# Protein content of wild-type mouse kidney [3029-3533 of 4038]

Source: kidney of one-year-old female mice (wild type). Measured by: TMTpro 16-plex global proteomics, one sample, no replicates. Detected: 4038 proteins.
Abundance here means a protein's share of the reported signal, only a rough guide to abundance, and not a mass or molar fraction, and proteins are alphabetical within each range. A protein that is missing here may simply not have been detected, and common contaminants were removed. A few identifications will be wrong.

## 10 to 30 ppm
• Aaas (Aladin)
• Aars2 (Alanine--tRNA ligase, mitochondrial)
• Abca8b (ABC-type organic anion transporter ABCA8B)
• Abhd16a (Phosphatidylserine lipase ABHD16A)
• Ablim2 (Actin-binding LIM protein 2)
• Acacb (Acetyl-CoA carboxylase 2)
• Acbd3 (Golgi resident protein GCP60)
• Acp2 (Lysosomal acid phosphatase)
• Acsl3 (Fatty acid CoA ligase Acsl3)
• Ada (Adenosine deaminase)
• Adap2 (Arf-GAP with dual PH domain-containing protein 2)
• Adck1 (AarF domain-containing protein kinase 1)
• Ago2 (Protein argonaute-2)
• Agpat1 (1-acyl-sn-glycerol-3-phosphate acyltransferase alpha)
• Agpat2 (1-acyl-sn-glycerol-3-phosphate acyltransferase beta)
• Akap1 (A-kinase anchor protein 1, mitochondrial)
• Akap8 (A-kinase anchor protein 8)
• Akr1b8 (Aldose reductase-related protein 2)
• Akt2 (RAC-beta serine/threonine-protein kinase)
• Aldh1l2 (Mitochondrial 10-formyltetrahydrofolate dehydrogenase)
• Aldh3b1 (Aldehyde dehydrogenase family 3 member B1)
• Alox12 (Polyunsaturated fatty acid lipoxygenase ALOX12)
• Alox15 (Polyunsaturated fatty acid lipoxygenase ALOX15)
• Ankmy2 (Ankyrin repeat and MYND domain-containing protein 2)
• Ap3s1 (AP-3 complex subunit sigma-1)
• Apbb1ip (Amyloid beta A4 precursor protein-binding family B member 1-interacting protein)
• Arid1a (AT-rich interactive domain-containing protein 1A)
• Arl15 (ADP-ribosylation factor-like protein 15)
• Asah2 (Neutral ceramidase)
• Asap1 (Arf-GAP with SH3 domain, ANK repeat and PH domain-containing protein 1)
• Ash2l (Set1/Ash2 histone methyltransferase complex subunit ASH2)
• Atp2c1 (Calcium-transporting ATPase type 2C member 1)
• Atp6ap1 (V-type proton ATPase subunit S1)
• Atp6ap2 (Renin receptor)
• Aup1 (Lipid droplet-regulating VLDL assembly factor AUP1)
• Bag2 (BAG family molecular chaperone regulator 2)
• Bag5 (BAG family molecular chaperone regulator 5)
• Bcap29 (B-cell receptor-associated protein 29)
• Bcas2 (Pre-mRNA-splicing factor SPF27)
• Bche (Cholinesterase)
• Bckdk (Branched-chain alpha-ketoacid dehydrogenase kinase)
• Bcr (Breakpoint cluster region protein)
• Bcs1l (Mitochondrial chaperone BCS1)
• Bles03 (UPF0696 protein C11orf68 homolog)
• Bloc1s2 (Biogenesis of lysosome-related organelles complex 1 subunit 2)
• Bpnt2 (Golgi-resident adenosine 3',5'-bisphosphate 3'-phosphatase)
• Bzw2 (eIF5-mimic protein 1)
• Ca5a (Carbonic anhydrase 5A, mitochondrial)
• Cacna2d3 (Voltage-dependent calcium channel subunit alpha-2/delta-3)
• Caskin1 (Caskin-1)
• Casp1 (Caspase-1)
• Casp7 (Caspase-7)
• Cavin3 (Caveolae-associated protein 3)
• Ccdc6 (Coiled-coil domain-containing protein 6)
• Ccdc91 (Coiled-coil domain-containing protein 91)
• Ccdc93 (Coiled-coil domain-containing protein 93)
• Ccny (Cyclin-Y)
• Cd180 (CD180 antigen)
• Cd200 (OX-2 membrane glycoprotein)
• Cd38 (ADP-ribosyl cyclase/cyclic ADP-ribose hydrolase 1)
• Cdc42ep4 (Cdc42 effector protein 4)
• Cdc73 (Parafibromin)
• Cdh11 (Cadherin-11)
• Cdk2 (Cyclin-dependent kinase 2)
• Cela2a (Chymotrypsin-like elastase family member 2A)
• Cep131 (Centrosomal protein of 131 kDa)
• Cep170b (Centrosomal protein of 170 kDa protein B)
• Cers2 (Ceramide synthase 2)
• Cert1 (Ceramide transfer protein)
• Cetn2 (Centrin-2)
• Chga (Chromogranin-A)
• Chid1 (Chitinase domain-containing protein 1)
• Chmp7 (Charged multivesicular body protein 7)
• Clca3a1 (Calcium-activated chloride channel regulator 3A-1)
• Cldn3 (Claudin-3)
• Clip2 (CAP-Gly domain-containing linker protein 2)
• Clns1a (Methylosome subunit pICln)
• Cnnm3 (Metal transporter CNNM3)
• Cnpy3 (Protein canopy homolog 3)
• Cnpy4 (Protein canopy homolog 4)
• Cog4 (Conserved oligomeric Golgi complex subunit 4)
• Commd5 (COMM domain-containing protein 5)
• Commd8 (COMM domain-containing protein 8)
• Coq4 (Ubiquinone biosynthesis protein COQ4 homolog, mitochondrial)
• Cpn1 (Carboxypeptidase N catalytic chain)
• Cpped1 (Serine/threonine-protein phosphatase CPPED1)
• Cpsf1 (Cleavage and polyadenylation specificity factor subunit 1)
• Cpsf2 (Cleavage and polyadenylation specificity factor subunit 2)
• Crbn (Protein cereblon)
• Crlf3 (Cytokine receptor-like factor 3)
• Crocc (Rootletin)
• Csnk1a1 (Casein kinase I isoform alpha)
• Cspg4 (Chondroitin sulfate proteoglycan 4)
• Ctbs (Di-N-acetylchitobiase)
• Ctnnbl1 (Beta-catenin-like protein 1)
• Ctsl (Procathepsin L)
• Cyb5d2 (Neuferricin)
• Cyp39a1 (24-hydroxycholesterol 7-alpha-hydroxylase)
• Cyp46a1 (Cholesterol 24-hydroxylase)
• Cyp4a10 (Cytochrome P450 4A10)
• Cyria (CYFIP-related Rac1 interactor A)
• Cyth1 (Cytohesin-1)
• Daam1 (Disheveled-associated activator of morphogenesis 1)
• Daam2 (Disheveled-associated activator of morphogenesis 2)
• Dab2ip (Disabled homolog 2-interacting protein)
• Dad1 (Dolichyl-diphosphooligosaccharide--protein glycosyltransferase subunit DAD1)
• Dcaf11 (DDB1- and CUL4-associated factor 11)
• Dctn4 (Dynactin subunit 4)
• Dctn5 (Dynactin subunit 5)
• Ddx47 (Probable ATP-dependent RNA helicase DDX47)
• Dennd3 (DENN domain-containing protein 3)
• Denr (Density-regulated protein)
• Deptor (DEP domain-containing mTOR-interacting protein)
• Dgke (Diacylglycerol kinase epsilon)
• Dhcr24 (Delta(24)-sterol reductase)
• Dhcr7 (7-dehydrocholesterol reductase)
• Dhrs7 (Dehydrogenase/reductase SDR family member 7)
• Dhrs7b (Dehydrogenase/reductase SDR family member 7B)
• Dhx36 (ATP-dependent DNA/RNA helicase DHX36)
• Diaph2 (Protein diaphanous homolog 2)
• Dnajc10 (DnaJ homolog subfamily C member 10)
• Dnajc9 (DnaJ homolog subfamily C member 9)
• Dock3 (Dedicator of cytokinesis protein 3)
• Dock8 (Dedicator of cytokinesis protein 8)
• Dock9 (Dedicator of cytokinesis protein 9)
• Dpt (Dermatopontin)
• Dsg2 (Desmoglein-2)
• Ears2 (Nondiscriminating glutamyl-tRNA synthetase EARS2, mitochondrial)
• Ecsit (Evolutionarily conserved signaling intermediate in Toll pathway, mitochondrial)
• Efl1 (Elongation factor-like GTPase 1)
• Ehbp1l1 (EH domain-binding protein 1-like protein 1)
• Elmo2 (Engulfment and cell motility protein 2)
• Elp1 (Elongator complex protein 1)
• Emc3 (ER membrane protein complex subunit 3)
• Emc7 (Endoplasmic reticulum membrane protein complex subunit 7)
• Emg1 (Ribosomal RNA small subunit methyltransferase NEP1)
• Eml4 (Echinoderm microtubule-associated protein-like 4)
• Engase (Cytosolic endo-beta-N-acetylglucosaminidase)
• Evpl (Envoplakin)
• Exd2 (Exonuclease 3'-5' domain-containing protein 2)
• Exoc6b (Exocyst complex component 6B)
• F10 (Coagulation factor X)
• F12 (Coagulation factor XII)
• F13b (Coagulation factor XIII B chain)
• Fabp2 (Fatty acid-binding protein, intestinal)
• Fam177a1 (Protein FAM177A1)
• Fam210a (Protein FAM210A)
• Fblim1 (Filamin-binding LIM protein 1)
• Fcgr2 (Low affinity immunoglobulin gamma Fc region receptor II)
• Fdx2 (Ferredoxin-2, mitochondrial)
• Fem1al (Protein fem-1 homolog A-like)
• Fhip1b (FHF complex subunit HOOK-interacting protein 1B)
• Fhip2a (FHF complex subunit HOOK interacting protein 2A)
• Fmnl3 (Formin-like protein 3)
• Fmo4 (Dimethylaniline monooxygenase [N-oxide-forming] 4)
• Fndc3a (Fibronectin type-III domain-containing protein 3A)
• Frrs1l (DOMON domain-containing protein FRRS1L)
• Fsd1l (FSD1-like protein)
• Gabbr1 (Gamma-aminobutyric acid type B receptor subunit 1)
• Gabpb1 (GA-binding protein subunit beta-1)
• Gadd45gip1 (Large ribosomal subunit protein mL64)
• Gdpd1 (Lysophospholipase D GDPD1)
• Gga2 (ADP-ribosylation factor-binding protein GGA2)
• Ggh (Gamma-glutamyl hydrolase)
• Ggps1 (Geranylgeranyl pyrophosphate synthase)
• Gipc1 (PDZ domain-containing protein GIPC1)
• Gnpnat1 (Glucosamine 6-phosphate N-acetyltransferase)
• Golim4 (Golgi integral membrane protein 4)
• Golm1 (Golgi membrane protein 1)
• Gorasp2 (Golgi reassembly-stacking protein 2)
• Gosr1 (Golgi SNAP receptor complex member 1)
• Gosr2 (Golgi SNAP receptor complex member 2)
• Gp1bb (Platelet glycoprotein Ib beta chain)
• Grb7 (Growth factor receptor-bound protein 7)
• Grcc10 (Protein C10)
• Gria3 (Glutamate receptor 3)
• Grn (Progranulin)
• Gsdmd (Gasdermin-D)
• Gstm4 (Glutathione S-transferase Mu 4)
• Gtpbp1 (GTP-binding protein 1)
• H1-1 (Histone H1.1)
• Habp4 (Intracellular hyaluronan-binding protein 4)
• Hars2 (Histidine--tRNA ligase, mitochondrial)
• Hdac11 (Histone deacetylase 11)
• Heatr5b (HEAT repeat-containing protein 5B)
• Herc4 (Probable E3 ubiquitin-protein ligase HERC4)
• Hexim1 (Protein HEXIM1)
• Hsd17b2 (Estradiol 17-beta-dehydrogenase 2)
• Hsd17b7 (3-keto-steroid reductase/17-beta-hydroxysteroid dehydrogenase 7)
• Igfbp7 (Insulin-like growth factor-binding protein 7)
• Igkv6-17 (Immunoglobulin kappa chain variable 6-17)
• Inf2 (Inverted formin-2)
• Inpp5j (Phosphatidylinositol 4,5-bisphosphate 5-phosphatase A)
• Ints3 (Integrator complex subunit 3)
• Irgq (Immunity-related GTPase family Q protein)
• Isg15 (Ubiquitin-like protein ISG15)
• Itga5 (Integrin alpha-5)
• Itga8 (Integrin alpha-8)
• Itgam (Integrin alpha-M)
• Itgb5 (Integrin beta-5)
• Itih5 (Inter-alpha-trypsin inhibitor heavy chain H5)
• Itsn2 (Intersectin-2)
• Iyd (Iodotyrosine deiodinase 1)
• Jam3 (Junctional adhesion molecule C)
• Jpt1 (Jupiter microtubule associated homolog 1)
• Kank3 (KN motif and ankyrin repeat domain-containing protein 3)
• Kdm3b (Lysine-specific demethylase 3B)
• Klhl40 (Kelch-like protein 40)
• Kpna6 (Importin subunit alpha-7)
• Krt20 (Keratin, type I cytoskeletal 20)
• L3hypdh (Trans-L-3-hydroxyproline dehydratase)
• Larp4 (La-related protein 4)
• Letmd1 (LETM1 domain-containing protein 1)
• Lgals3bp (Galectin-3-binding protein)
• Llgl2 (LLGL scribble cell polarity complex component 2)
• Lrrc8d (Volume-regulated anion channel subunit LRRC8D)
• Lsm6 (U6 snRNA-associated Sm-like protein LSm6)
• Lsm8 (U6 snRNA-associated Sm-like protein LSm8)
• Lss (Lanosterol synthase)
• Lztfl1 (Leucine zipper transcription factor-like protein 1)
• Mad1l1 (Mitotic spindle assembly checkpoint protein MAD1)
• Maea (E3 ubiquitin-protein transferase MAEA)
• Man1a1 (Mannosyl-oligosaccharide 1,2-alpha-mannosidase IA)
• Map1s (Microtubule-associated protein 1S)
• Mapk12 (Mitogen-activated protein kinase 12)
• Mars2 (Methionine--tRNA ligase, mitochondrial)
• Mbd3 (Methyl-CpG-binding domain protein 3)
• Mcat (Malonyl-CoA-acyl carrier protein transacylase, mitochondrial)
• Mcf2l (Guanine nucleotide exchange factor DBS)
• Mcfd2 (Multiple coagulation factor deficiency protein 2 homolog)
• Mcm2 (DNA replication licensing factor MCM2)
• Mcm4 (DNA replication licensing factor MCM4)
• Mcpt4 (Mast cell protease 4)
• Mcrip1 (Mapk-regulated corepressor-interacting protein 1)
• Mettl3 (N(6)-adenosine-methyltransferase catalytic subunit METTL3)
• Mindy2 (Ubiquitin carboxyl-terminal hydrolase MINDY-2)
• Mms19 (MMS19 nucleotide excision repair protein homolog)
• Mpo (Myeloperoxidase)
• Mpv17 (Mitochondrial inner membrane protein Mpv17)
• Mras (Ras-related protein M-Ras)
• Mrpl10 (Large ribosomal subunit protein uL10m)
• Mrpl11 (Large ribosomal subunit protein uL11m)
• Mrpl13 (Large ribosomal subunit protein uL13m)
• Mrpl14 (Large ribosomal subunit protein uL14m)
• Mrpl27 (Large ribosomal subunit protein bL27m)
• Mrpl40 (Large ribosomal subunit protein mL40)
• Mrpl48 (Large ribosomal subunit protein mL48)
• Mrpl50 (Large ribosomal subunit protein mL50)
• Mrpl9 (Large ribosomal subunit protein bL9m)
• Mrps10 (Small ribosomal subunit protein uS10m)
• Mrps15 (Small ribosomal subunit protein uS15m)
• Msh6 (DNA mismatch repair protein Msh6)
• Mta1 (Metastasis-associated protein MTA1)
• Mtfp1 (Mitochondrial fission process protein 1)
• Mtmr2 (Phosphatidylinositol-3,5-bisphosphate 3-phosphatase MTMR2)
• Mtres1 (Mitochondrial transcription rescue factor 1)
• Mtss1 (Protein MTSS 1)
• Mustn1 (Musculoskeletal embryonic nuclear protein 1)
• Myo5b (Unconventional myosin-Vb)
• Myorg (Myogenesis-regulating glycosidase)
• N4bp1 (NEDD4-binding protein 1)
• Naa35 (N-alpha-acetyltransferase 35, NatC auxiliary subunit)
• Nae1 (NEDD8-activating enzyme E1 regulatory subunit)
• Nags (N-acetylglutamate synthase, mitochondrial)
• Nap1l5 (Nucleosome assembly protein 1-like 5)
• Ncbp1 (Nuclear cap-binding protein subunit 1)
• Ncf4 (Neutrophil cytosol factor 4)
• Nck1 (SH2/SH3 adapter protein Nck1)
• Ncln (BOS complex subunit NCLN)
• Ncoa5 (Nuclear receptor coactivator 5)
• Ndel1 (Nuclear distribution protein nudE-like 1)
• Necap2 (Adaptin ear-binding coat-associated protein 2)
• Nenf (Neudesin)
• Nfkb1 (Nuclear factor NF-kappa-B p105 subunit)
• Nfkb2 (Nuclear factor NF-kappa-B p100 subunit)
• Nhp2 (H/ACA ribonucleoprotein complex subunit 2)
• Nova1 (RNA-binding protein Nova-1)
• Nrp1 (Neuropilin-1)
• Ntpcr (Cancer-related nucleoside-triphosphatase homolog)
• Ntrk2 (BDNF/NT-3 growth factors receptor)
• Nudcd2 (NudC domain-containing protein 2)
• Nudcd3 (NudC domain-containing protein 3)
• Nudt16l1 (Tudor-interacting repair regulator protein)
• Nutf2 (Nuclear transport factor 2)
• Nxf1 (Nuclear RNA export factor 1)
• Oard1 (ADP-ribose glycohydrolase OARD1)
• Ociad2 (OCIA domain-containing protein 2)
• Osbpl11 (Oxysterol-binding protein-related protein 11)
• Pacs2 (Phosphofurin acidic cluster sorting protein 2)
• Pald1 (Paladin)
• Pank2 (Pantothenate kinase 2, mitochondrial)
• Pank4 (4'-phosphopantetheine phosphatase)
• Papss1 (Bifunctional 3'-phosphoadenosine 5'-phosphosulfate synthase 1)
• Parp4 (Protein mono-ADP-ribosyltransferase PARP4)
• Patj (InaD-like protein)
• Pdk4 ([Pyruvate dehydrogenase (acetyl-transferring)] kinase isozyme 4, mitochondrial)
• Pdpk1 (3-phosphoinositide-dependent protein kinase 1)
• Phldb1 (Pleckstrin homology-like domain family B member 1)
• Pi4k2a (Phosphatidylinositol 4-kinase type 2-alpha)
• Pigk (GPI-anchor transamidase)
• Pithd1 (PITH domain-containing protein 1)
• Pkn2 (Serine/threonine-protein kinase N2)
• Plekha6 (Pleckstrin homology domain-containing family A member 6)
• Plxnc1 (Plexin-C1)
• Pnkp (Bifunctional polynucleotide phosphatase/kinase)
• Pnpo (Pyridoxine-5'-phosphate oxidase)
• Polr2e (DNA-directed RNA polymerases I, II, and III subunit RPABC1)
• Polr2h (DNA-directed RNA polymerases I, II, and III subunit RPABC3)
• Polr2l (DNA-directed RNA polymerases I, II, and III subunit RPABC5)
• Ppfia3 (Liprin-alpha-3)
• Ppip5k1 (Inositol hexakisphosphate and diphosphoinositol-pentakisphosphate kinase 1)
• Ppip5k2 (Inositol hexakisphosphate and diphosphoinositol-pentakisphosphate kinase 2)
• Ppm1b (Protein phosphatase 1B)
• Ppp1r2 (Protein phosphatase inhibitor 2)
• Ppp1r3a (Protein phosphatase 1 regulatory subunit 3A)
• Pqbp1 (Polyglutamine-binding protein 1)
• Prex1 (Phosphatidylinositol 3,4,5-trisphosphate-dependent Rac exchanger 1 protein)
• Prkaa1 (5'-AMP-activated protein kinase catalytic subunit alpha-1)
• Prorsd1 (Prolyl-tRNA synthetase associated domain-containing protein 1)
• Prpf38b (Pre-mRNA-splicing factor 38B)
• Prrc2a (Protein PRRC2A)
• Prtn3 (Myeloblastin)
• Prxl2b (Prostamide/prostaglandin F synthase)
• Psmd10 (26S proteasome non-ATPase regulatory subunit 10)
• Pten (Phosphatidylinositol 3,4,5-trisphosphate 3-phosphatase and dual-specificity protein phosphatase PTEN)
• Ptpn1 (Tyrosine-protein phosphatase non-receptor type 1)
• Ptpn9 (Tyrosine-protein phosphatase non-receptor type 9)
• Ptprd (Receptor-type tyrosine-protein phosphatase delta)
• Pycr2 (Pyrroline-5-carboxylate reductase 2)
• Q9CWU4 (UPF0690 protein C1orf52 homolog)
• Qki (KH domain-containing RNA-binding protein QKI)
• Rab27a (Ras-related protein Rab-27A)
• Rab31 (Ras-related protein Rab-31)
• Rab3il1 (Guanine nucleotide exchange factor for Rab-3A)
• Rabgap1l (Rab GTPase-activating protein 1-like)
• Rae1 (mRNA export factor)
• Rap1gap2 (Rap1 GTPase-activating protein 2)
• Rasgrf2 (Ras-specific guanine nucleotide-releasing factor 2)
• Rasgrp2 (RAS guanyl-releasing protein 2)
• Rbbp7 (Histone-binding protein RBBP7)
• Rbm10 (RNA-binding protein 10)
• Rbm17 (Splicing factor 45)
• Rbm5 (RNA-binding protein 5)
• Rbsn (Rabenosyn-5)
• Rcn1 (Reticulocalbin-1)
• Rcn3 (Reticulocalbin-3)
• Reps1 (RalBP1-associated Eps domain-containing protein 1)
• Ripor1 (Rho family-interacting cell polarization regulator 1)
• Rmc1 (Regulator of MON1-CCZ1 complex)
• Rnaseh2a (Ribonuclease H2 subunit A)
• Rogdi (Protein rogdi homolog)
• Rpa3 (Replication protein A 14 kDa subunit)
• Rpl19 (Large ribosomal subunit protein eL19)
• Rpp30 (Ribonuclease P protein subunit p30)
• Rps28 (Small ribosomal subunit protein eS28)
• Rrm1 (Ribonucleoside-diphosphate reductase large subunit)
• Safb (Scaffold attachment factor B1)
• Sash3 (SAM and SH3 domain-containing protein 3)
• Scamp3 (Secretory carrier-associated membrane protein 3)
• Sco1 (Protein SCO1 homolog, mitochondrial)
• Sdc4 (Syndecan-4)
• Sdsl (Serine dehydratase-like)
• Sec11a (Signal peptidase complex catalytic subunit SEC11A)
• Sel1l (Protein sel-1 homolog 1)
• Selenom (Selenoprotein M)
• Selenoo (Protein adenylyltransferase SelO, mitochondrial)
• Serac1 (Protein SERAC1)
• Serhl (Serine hydrolase-like protein)
• Serpina3n (Serine protease inhibitor A3N)
• Serpinf1 (Pigment epithelium-derived factor)
• Sgca (Alpha-sarcoglycan)
• Sgk2 (Serine/threonine-protein kinase Sgk2)
• Sgpl1 (Sphingosine-1-phosphate lyase 1)
• Shfl (Shiftless antiviral inhibitor of ribosomal frameshifting protein homolog)
• Shoc2 (Leucine-rich repeat protein SHOC-2)
• Shpk (Sedoheptulokinase)
• Sigirr (Single Ig IL-1-related receptor)
• Slc25a23 (Mitochondrial adenyl nucleotide antiporter SLC25A23)
• Slc26a1 (Sulfate anion transporter 1)
• Slc39a4 (Zinc transporter ZIP4)
• Slc43a1 (Large neutral amino acids transporter small subunit 3)
• Slc4a8 (Electroneutral sodium bicarbonate exchanger 1)
• Slco1a6 (Solute carrier organic anion transporter family member 1A6)
• Slit2 (Slit homolog 2 protein)
• Smarcb1 (SWI/SNF-related matrix-associated actin-dependent regulator of chromatin subfamily B member 1)
• Smndc1 (Survival of motor neuron-related-splicing factor 30)
• Smpd2 (Sphingomyelin phosphodiesterase 2)
• Snf8 (Vacuolar-sorting protein SNF8)
• Snrpd1 (Small nuclear ribonucleoprotein Sm D1)
• Snrpf (Small nuclear ribonucleoprotein F)
• Snx4 (Sorting nexin-4)
• Sparc (SPARC)
• Spart (Spartin)
• Spon1 (Spondin-1)
• Sppl2a (Signal peptide peptidase-like 2A)
• Sqstm1 (Sequestosome-1)
• Srsf10 (Serine/arginine-rich splicing factor 10)
• Srsf9 (Serine/arginine-rich splicing factor 9)
• Stk3 (Serine/threonine-protein kinase 3)
• Stx11 (Syntaxin-11)
• Stx17 (Syntaxin-17)
• Stx4 (Syntaxin-4)
• Stxbp5 (Syntaxin-binding protein 5)
• Supt6h (Transcription elongation factor SPT6)
• Svil (Supervillin)
• Synrg (Synergin gamma)
• Sypl2 (Synaptophysin-like protein 2)
• Syt7 (Synaptotagmin-7)
• Tab1 (TGF-beta-activated kinase 1 and MAP3K7-binding protein 1)
• Tacc1 (Transforming acidic coiled-coil-containing protein 1)
• Tacc2 (Transforming acidic coiled-coil-containing protein 2)
• Tango2 (Transport and Golgi organization 2 homolog)
• Taok3 (Serine/threonine-protein kinase TAO3)
• Tap2 (Antigen peptide transporter 2)
• Tapbp (Tapasin)
• Tatdn1 (Deoxyribonuclease TATDN1)
• Tbc1d1 (TBC1 domain family member 1)
• Tbc1d10b (TBC1 domain family member 10B)
• Tbc1d22a (TBC1 domain family member 22A)
• Tbc1d24 (TBC1 domain family member 24)
• Tbc1d4 (TBC1 domain family member 4)
• Tbc1d9b (TBC1 domain family member 9B)
• Tbcel (Tubulin-specific chaperone cofactor E-like protein)
• Tbrg4 (FAST kinase domain-containing protein 4)
• Tcerg1 (Transcription elongation regulator 1)
• Tex2 (Testis-expressed protein 2)
• Tex264 (Testis-expressed protein 264 homolog)
• Thnsl1 (Threonine synthase-like 1)
• Thrsp (Thyroid hormone-inducible hepatic protein)
• Thtpa (Thiamine-triphosphatase)
• Thumpd3 (tRNA (guanine(6)-N(2))-methyltransferase THUMP3)
• Thyn1 (Thymocyte nuclear protein 1)
• Tigar (Fructose-2,6-bisphosphatase TIGAR)
• Timm22 (Mitochondrial import inner membrane translocase subunit Tim22)
• Timm29 (Mitochondrial import inner membrane translocase subunit Tim29)
• Tiprl (TIP41-like protein)
• Tlr3 (Toll-like receptor 3)
• Tmem126a (Transmembrane protein 126A)
• Tmem126b (Complex I assembly factor TMEM126B, mitochondrial)
• Tmem214 (Transmembrane protein 214)
• Tmem87a (Transmembrane protein 87A)
• Tomm5 (Mitochondrial import receptor subunit TOM5 homolog)
• Top1 (DNA topoisomerase 1)
• Tprg1l (Tumor protein p63-regulated gene 1-like protein)
• Tram1 (Translocating chain-associated membrane protein 1)
• Trappc11 (Trafficking protein particle complex subunit 11)
• Trappc12 (Trafficking protein particle complex subunit 12)
• Trim2 (Tripartite motif-containing protein 2)
• Trim56 (E3 ubiquitin-protein ligase TRIM56)
• Trio (Triple functional domain protein)
• Triobp (TRIO and F-actin-binding protein)
• Trip10 (Cdc42-interacting protein 4)
• Trip12 (E3 ubiquitin-protein ligase TRIP12)
• Trmt112 (Multifunctional methyltransferase subunit TRM112-like protein)
• Trnt1 (CCA tRNA nucleotidyltransferase 1, mitochondrial)
• Tsc22d1 (TSC22 domain family protein 1)
• Tspan15 (Tetraspanin-15)
• Tspan9 (Tetraspanin-9)
• Ttpa (Alpha-tocopherol transfer protein)
• Tut7 (Terminal uridylyltransferase 7)
• Txnip (Thioredoxin-interacting protein)
• Uap1 (UDP-N-acetylhexosamine pyrophosphorylase)
• Ube2l6 (Ubiquitin/ISG15-conjugating enzyme E2 L6)
• Ube2z (Ubiquitin-conjugating enzyme E2 Z)
• Ube3c (Ubiquitin-protein ligase E3C)
• Ubp1 (Upstream-binding protein 1)
• Ubqln4 (Ubiquilin-4)
• Ubxn4 (UBX domain-containing protein 4)
• Ubxn7 (UBX domain-containing protein 7)
• Uck1 (Uridine-cytidine kinase 1)
• Ufsp2 (Ufm1-specific protease 2)
• Ugt1a6 (UDP-glucuronosyltransferase 1A6)
• Upb1 (Beta-ureidopropionase)
• Upf2 (Regulator of nonsense transcripts 2)
• Uros (Uroporphyrinogen-III synthase)
• Usp10 (Ubiquitin carboxyl-terminal hydrolase 10)
• Usp8 (Ubiquitin carboxyl-terminal hydrolase 8)
• Vipas39 (Spermatogenesis-defective protein 39 homolog)
• Vps11 (Vacuolar protein sorting-associated protein 11 homolog)
• Vps16 (Vacuolar protein sorting-associated protein 16 homolog)
• Vps26c (Vacuolar protein sorting-associated protein 26C)
• Vps33a (Vacuolar protein sorting-associated protein 33A)
• Vps35l (VPS35 endosomal protein-sorting factor-like)
• Vps37b (Vacuolar protein sorting-associated protein 37B)
• Vps37c (Vacuolar protein sorting-associated protein 37C)
• Vps39 (Vam6/Vps39-like protein)
• Vps50 (Syndetin)
• Vps51 (Vacuolar protein sorting-associated protein 51 homolog)
• Vta1 (Vacuolar protein sorting-associated protein VTA1 homolog)
• Wapl (Wings apart-like protein homolog)
• Wasf3 (Actin-binding protein WASF3)
• Wdr11 (WD repeat-containing protein 11)
• Wdr48 (WD repeat-containing protein 48)
• Wipi2 (WD repeat domain phosphoinositide-interacting protein 2)
• Xpo5 (Exportin-5)
• Xrcc5 (X-ray repair cross-complementing protein 5)
• Zc3h15 (Zinc finger CCCH domain-containing protein 15)
• Zc3h4 (Zinc finger CCCH domain-containing protein 4)
• Zdhhc5 (Palmitoyltransferase ZDHHC5)
• Zfr (Zinc finger RNA-binding protein)
• Zmat2 (Zinc finger matrin-type protein 2)
• Znf512 (Zinc finger protein 512)
• Zwint (Outer kinetochore KNL1 complex subunit ZWINT)
• Zzef1 (Zinc finger ZZ-type and EF-hand domain-containing protein 1)

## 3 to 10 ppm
• Spryd7 (SPRY domain-containing protein 7)